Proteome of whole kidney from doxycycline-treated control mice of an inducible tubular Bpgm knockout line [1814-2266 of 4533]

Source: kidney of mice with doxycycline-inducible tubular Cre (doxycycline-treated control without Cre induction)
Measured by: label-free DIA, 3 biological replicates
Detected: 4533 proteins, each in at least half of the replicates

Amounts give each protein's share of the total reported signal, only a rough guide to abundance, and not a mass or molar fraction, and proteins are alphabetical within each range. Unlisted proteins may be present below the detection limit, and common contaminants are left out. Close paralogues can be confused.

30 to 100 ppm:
Gene name	Accession
Aaas	P58742
Aak1	Q3UHJ0
Aarsd1	Q3THG9
Acbd3	Q8BMP6
Acot3	Q9QYR7
Acsl5	Q8JZR0
Actr1b	Q8R5C5
Adipoq	Q60994
Afg1l	Q3V384
Agfg2	Q80WC7
Aimp1	P31230
Aldh16a1	Q571I9
Ampd3	O08739
Ankfy1	Q810B6
Ano6	Q6P9J9
Anp32a	O35381
Anxa1	P10107
Ap2a1	P17426
Ap3m1	Q9JKC8
Apip	Q9WVQ5
Apob	E9Q414
Arl2	Q9D0J4
Armc6	Q8BNU0
Atp11a	P98197
Atp2b1	G5E829
Atp2b4	Q6Q477
Atp6v0a1	Q9Z1G4
Atpaf1	Q811I0
Bax	Q07813
Btf3l4	Q9CQH7
C4b	P01029
C4bpa	P08607
Ca3	P16015
Ca4	Q64444
Cab39l	Q9DB16
Cadm4	Q8R464
Caprin1	Q60865
Cars1	Q9ER72
Casp3	P70677
Cbx3	P23198
Ccar1	Q8CH18
Ccdc90b	Q8C3X2
Cd34	Q64314
Cdc42bpb	Q7TT50
Cers2	Q924Z4
Cfh	P06909
Chchd6	Q91VN4
Chd4	Q6PDQ2
Chmp2a	Q9DB34
Chmp5	Q9D7S9
Ciao3	Q7TMW6
Clcn5	Q9WVD4
Clptm1	Q8VBZ3
Col15a1	O35206
Commd5	Q8R395
Cope	O89079
Cox15	Q8BJ03
Cox20	Q9D7J4
Cpne1	Q8C166
Creg1	O88668
Crkl	P47941
Cryzl1	Q921W4
Csk	P41241
Csnk1a1	Q8BK63
Cstb	Q62426
Ctbp1	O88712
Cul2	Q9D4H8
Cyb5r1	Q9DB73
Cyfip2/Cyfip1	Q5SQX6
Cyp2a5	P20852
Cyrib	Q921M7
Cystm1	Q8K353
Dap3	Q9ER88
Dctn4	Q8CBY8
Ddah2	Q99LD8
Ddx17	Q501J6
Ddx19a	Q61655
Dkc1	Q9ESX5
Dmac1	Q9CQ00
Dmxl1	Q6PNC0
Dnajc19	Q9CQV7
Dnajc30	P59041
Dnm1/Dnm2/Dnm3	P39053
Dpm1	O70152
Dpyd	Q8CHR6
Drap1	Q9D6N5
Drg2	Q9QXB9
Dynll1/Dynll2	P63168
Ecsit	Q9QZH6
Edf1	Q9JMG1
Eea1	Q8BL66
Eefsec	Q9JHW4
Efl1	Q8C0D5
Eif3f	Q9DCH4
Eif3i	Q9QZD9
Eif5b	Q05D44
Eloc	P83940
Emc2	Q9CRD2
Emc3	Q99KI3
Emc6	Q9CQW0
Emilin1	Q99K41
Epb41l5	Q8BGS1
Erap1	Q9EQH2
Erlin1	Q91X78
Ero1a	Q8R180
Exoc3	Q6KAR6
Exoc4	O35382
Fabp5	Q05816
Fam210a	Q8BGY7
Fbp2	P70695
Fbxo22	Q78JE5
Fdps	Q920E5
Fhit	O89106
Flad1	Q8R123
FRRS1	Q8K385
Fscn1	Q61553
G6pdx	Q00612
Gaa	P70699
Gapvd1	Q6PAR5
Gc	P21614
Gfm2	Q8R2Q4
Gfpt1	P47856
Ggct	Q9D7X8
Gmppb	Q8BTZ7
Gnpda2	Q9CRC9
Gns	Q8BFR4
Golga4	Q91VW5
Gosr1	O88630
Gpc4	P51655
Grsf1	Q8C5Q4
Gtf2i	Q9ESZ8
Gtpbp8	Q9CY28
Gusb	P12265
H2-D1	P01899
H2bc21	Q64524
Hdac6	Q9Z2V5
Hdhd5	Q91WM2
Hebp1	Q9R257
Herc4	Q6PAV2
Hgs	Q99LI8
Hmgb2	P30681
Hnmt	Q91VF2
Hnrnph2	P70333
Hnrnpul1	Q8VDM6
Hsd3b3	P26150
Idi1	P58044
Ifitm3	Q9CQW9
Ighg/Ighg2a	P01863
Ighm	P01872
Ist1	Q9CX00
Itih2	Q61703
Itih4	A6X935
Itih5	Q8BJD1
Itm2b	O89051
Itpa	Q9D892
Itpr1	P11881
Kdm1a	Q6ZQ88
Kgd4	Q9CQX8
Klk1	P15947
Krt19	P19001
Lamb2	Q61292
Lmf1	Q3U3R4
Lnpep	Q8C129
Lsm4	Q9QXA5
Luc7l2	Q7TNC4
Lyrm4	Q8K215
Maip1	Q8BHE8
Map2k6	P70236
Map4	P27546
Mapk3	Q63844
Mavs	Q8VCF0
Mcu	Q3UMR5
Mcur1	Q9CXD6
Mecp2	Q9Z2D6
Mesd	Q9ERE7
Metap1	Q8BP48
Metap2	O08663
Mfge8	P21956
Mgat2	Q921V5
Mix23	Q8R3Q6
Mmaa	Q8C7H1
Mms19	Q9D071
Mrpl14	Q9D1I6
Mrpl18	Q9CQL5
Mrpl2	Q9D773
Mrpl23	O35972
Mrpl24	Q9CQ06
Mrpl30	Q9D7N6
Mrpl38	Q8K2M0
Mrpl39	Q9JKF7
Mrpl4	Q9DCU6
Mrpl47	Q8K2Y7
Mrps12	O35680
Mrps14	Q9CR88
Mrps17	Q9CQE3
Mrps21	P58059
Mrps28	Q9CY16
Mrps33	Q9D2R8
Mrps35	Q8BJZ4
mt-Nd2	P03893
Mtatp6	P00848
Mtfp1	Q9CRB8
Mthfs	Q9D110
Mtres1	Q9CQF4
Mybbp1a	Q7TPV4
Myl9	Q9CQ19
Myo5b	P21271
Nans	Q99J77
Nap1l4	Q78ZA7
Naprt	Q8CC86
Nat2	P50295
Nckap1	P28660
Ncstn	P57716
Ndrg3	Q9QYF9
Ndufaf2	Q59J78
Necap2	Q9D1J1
Nedd4	P46935
Nherf2	Q9JHL1
Nhlrc2	Q8BZW8
Nhlrc3	Q8CCH2
Nif3l1	Q9EQ80
Nipsnap3b	Q9CQE1
Nmt1	O70310
Npc2	Q9Z0J0
Nsun2	Q1HFZ0
Nt5c2	Q3V1L4
Nubp2	Q9R061
Nudt14	Q9D142
Osbpl9	A2A8Z1
Oxsm	Q9D404
Oxsr1	Q6P9R2
Pafah1b3	Q61205
Pakap	O54931
Palld	Q9ET54
Pard3	Q99NH2
Pdap1	Q3UHX2
Pdcd10	Q8VE70
Pdk1	Q8BFP9
Pds5b	Q4VA53
Phyh	O35386
Pik3r4	Q8VD65
Pin1	Q9QUR7
Pisd	Q8BSF4
Pitpna	P53810
Plec	Q9QXS1
Plin3	Q9DBG5
Pnpla6	Q3TRM4
Pnpo	Q91XF0
Ppic	P30412
Ppid	Q9CR16
Ppox	P51175
Ppp1r7	Q3UM45
Ppp2r2a	Q6P1F6
Ppp3ca	P63328
Ppp5c	Q60676
Prmt5	Q8CIG8
Prpf31	Q8CCF0
Prpf6	Q91YR7
Prpf8	Q99PV0
Prps1	Q9D7G0
Prpsap2	Q8R574
Psat1	Q99K85
Psmd14	O35593
Psmd8	Q9CX56
Psme2	P97372
Psme4	Q5SSW2
Psph	Q99LS3
Ptbp3	Q8BHD7
Ptdss2	Q9Z1X2
Ptgds	O09114
Ptges3	Q9R0Q7
Ptgr1	Q91YR9
Ptpn21	Q62136
Ptpn6	P29351
Q8VE95	Q8VE95
Rab17	P35292
Rab35	Q6PHN9
Rab3ip	Q68EF0
Rab8b	P61028
Rala	P63321
Ranbp2	Q9ERU9
Rangap1	P46061
Rap1b	Q99JI6
Rbbp4/Rbbp7	Q60972
Rbm17	Q8JZX4
Rbm8a	Q9CWZ3
Reep5	Q60870
Rhog	P84096
Rmdn3	Q3UJU9
Rnaset2a/Rnaset2b	C0HKG5
Rraga	Q80X95
Rragc	Q99K70
RtcA	Q9D7H3
Rtn4	Q99P72
RTRAF	Q9CQE8
Ruvbl1	P60122
Samhd1	Q60710
Sarnp	Q9D1J3
Sbds	P70122
Sco1	Q5SUC9
Sec13	Q9D1M0
Sec23a	Q01405
Selenoo	Q9DBC0
Serbp1	Q9CY58
Serpina1e	Q00898
Sh3bgrl2	Q8BG73
Sh3bgrl3	Q91VW3
Shoc2	O88520
Shpk	Q9D5J6
Sirt3	Q8R104
Sirt5	Q8K2C6
Slc22a13	Q6A4L0
Slc22a19	Q8VCA0
Slc22a22	Q8R0S9
Slc22a4	Q9Z306
Slc22a5	Q9Z0E8
Slc25a16	Q8C0K5
Slc26a4	Q9R155
Slc27a4	Q91VE0
Slc35a3	Q8R1T4
Slc44a2	Q8BY89
Slc5a9	Q8VDT1
Slc6a20b	O88575
Slirp	Q9D8T7
Slk	O54988
Smc3	Q9CW03
Smpd2	O70572
Snrpa	Q62189
Snta1	Q61234
Snx4	Q91YJ2
Snx5	Q9D8U8
Sorbs2	Q3UTJ2
Spag9	Q58A65
Spcs2	Q9CYN2
Spcs3	Q6ZWQ7
Spryd4	Q91WK1
Src/Yes1	P05480
Srrt	Q99MR6
Stk25	Q9Z2W1
Stoml2	Q99JB2
Strap	Q9Z1Z2
Stt3b	Q3TDQ1
Stx12	Q9ER00
Stxbp2	Q64324
Stxbp3	Q60770
Sugt1	Q9CX34
Surf1	P09925
Tacstd2	Q8BGV3
Tars2	Q3UQ84
Tbc1d8b	A3KGB4
Tbcb	Q9D1E6
Tbrg4	Q91YM4
Tcerg1	Q8CGF7
Thbs1	P35441
Thop1	Q8C1A5
Thumpd1	Q99J36
Timm17b	Q9Z0V7
Timm21	Q8CCM6
Timm23	Q9WTQ8
Timm44	O35857
Tln2	Q71LX4
Tm9sf3	Q9ET30
Tmed2	Q9R0Q3
Tmem135	Q9CYV5
Tmem256	Q5F285
Tmod3	Q9JHJ0
Tmx2	Q9D710
Tnpo1	Q8BFY9
Tns2	Q8CGB6
Tns3	Q5SSZ5
Tomm20	Q9DCC8
Tram1	Q91V04
Trappc5	Q9CQA1
Trim25	Q61510
Tsfm	Q9CZR8
Ttc39c	Q8VE09
Twf2	Q9Z0P5
Txndc5	Q91W90
U2af2	P26369
Ube4a	E9Q735
Ubfd1	Q78JW9
Ufd1	P70362
Uggt1	Q6P5E4
Ugt2a3	Q8BWQ1
Unc119b	Q8C4B4
Usp14	Q9JMA1
Usp24	B1AY13
Usp39	Q3TIX9
Usp7	Q6A4J8
Vps26b	Q8C0E2
Vps4a	Q8VEJ9
Wasf2	Q8BH43
Wdr13	Q91V09
Wdr7	Q920I9
Znf706	Q9D115

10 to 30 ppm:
Gene name	Accession
Abhd16a	Q9Z1Q2
Ace2	Q8R0I0
Ago2	Q8CJG0
Cops7a	Q9CZ04
Coq4	Q8BGB8
Cyth1	Q9QX11
Des	P31001
Dhodh	O35435
Dis3	Q9CSH3
Dnajb11	Q99KV1
Dpysl3	Q62188
Dync1i2	O88487
Eftud2	O08810
Ergic1	Q9DC16
Exoc7	O35250
Gatd1	Q8BFQ8
Gm4952	Q5FW57
Gyg1	Q9R062
Hacd3	Q8K2C9
Htt	P42859
Klc4	Q9DBS5
Lancl2	Q9JJK2
Letmd1	Q924L1
Map1lc3b	Q9CQV6
Marchf5	Q3KNM2
Mdp1	Q9D967
Mgll	O35678
Mob2	Q8VI63
Mrpl10	Q3TBW2
Mttp	O08601
Ndufab1	Q9CR21
P03987	P03987
Pdia5	Q921X9
Pfdn2	O70591
Phyhipl	Q8BGT8
Plekha6	Q7TQG1
Plscr3	Q9JIZ9
Ppp3cb/Ppp3ca	P48453
Ppp6c	Q9CQR6
Ptrh2	Q8R2Y8
Pus1	Q9WU56
Pygl	Q9ET01
Rab22a	P35285
Rab3gap1	Q80UJ7
Rbm3	O89086
Rdh11	Q9QYF1
Romo1	P60603
Rras	P10833
Scamp2	Q9ERN0
Scyl1	Q9EQC5
Srp54	P14576
Stx4	P70452
Tmed5	Q9CXE7
Trappc3	O55013
Ttr	P07309
U2af1	Q9D883
Uck1	P52623
Wdr91	Q7TMQ7